## Canis lupus NAP1L1 Nucleosome assembly protein 1 like 1

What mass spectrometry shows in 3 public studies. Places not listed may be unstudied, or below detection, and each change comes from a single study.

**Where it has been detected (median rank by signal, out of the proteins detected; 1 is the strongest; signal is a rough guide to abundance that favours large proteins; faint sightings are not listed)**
* endothelial colony-forming cells | #470 of 7200 (1 study)
* mammary tumor | #1100 of 2000 (1 study)

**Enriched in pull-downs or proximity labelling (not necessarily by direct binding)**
* Pals1-APEX2-EGFP with H2O2 (0 min) vs no-peroxide control [streptavidin pull-downs of APEX2 proximity-labelled proteins from MDCK-II cells]: 12x (n=3)